PDZ domain-containing protein (Tc00.1047053507019.80) in Trypanosoma cruzi

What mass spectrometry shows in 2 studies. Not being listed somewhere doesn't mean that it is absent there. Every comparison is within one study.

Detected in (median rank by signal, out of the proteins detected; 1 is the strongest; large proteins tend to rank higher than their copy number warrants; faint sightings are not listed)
• epimastigotes	#1500 of 7500 (1 study)
• cultured cells (Trypanosoma cruzi with Rattus norvegicus)	#1300 of 3100 (1 study)
• amastigotes	#1800 of 4700 (1 study)
• cultured cells	#1500 of 3200 (1 study)
• trypomastigotes	#1900 of 3400 (1 study)

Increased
• Trypanosoma cruzi Sylvio X10 metacyclic trypomastigotes purified from culture vs Trypanosoma cruzi Sylvio X10 epimastigotes from axenic culture; metacyclic trypomastigotes vs epimastigotes: 1.3x (n=4)